# Rattus norvegicus Med12 Mediator complex subunit 12 [A0A096MKF8]

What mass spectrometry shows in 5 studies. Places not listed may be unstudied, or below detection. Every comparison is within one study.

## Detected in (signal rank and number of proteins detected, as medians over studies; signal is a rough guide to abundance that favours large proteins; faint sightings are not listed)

- R28 cells: #720 of 4200 (1 study)
- heart primordium: #2600 of 7200 (1 study)
- primitive heart tube: #3100 of 7100 (1 study)
- INS-1E cells: #3800 of 10000 (1 study)
- heart: #4600 of 6700 (1 study)

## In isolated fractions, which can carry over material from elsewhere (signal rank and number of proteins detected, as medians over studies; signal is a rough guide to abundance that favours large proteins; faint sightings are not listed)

- INS-1E cells, membranes: #1800 of 9300 (1 study)

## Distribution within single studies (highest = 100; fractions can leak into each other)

- fractions of INS-1E cells: membranes 100, whole 37, nucleus 30, cytoplasm 9

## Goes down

- thapsigargin 200 nM (16 h) vs untreated, in rat INS-1E insulinoma cells: 1.6-fold (n=2)
- thapsigargin 200 nM (24 h) vs untreated, in rat INS-1E insulinoma cells: 1.8-fold (n=2)

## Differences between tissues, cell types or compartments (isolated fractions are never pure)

- cytoplasm vs total lysate, in Rattus norvegicus INS-1E cells: 5.7-fold lower (n=3)
- membrane fraction vs total lysate, in Rattus norvegicus INS-1E cells: 2.2-fold higher (n=3)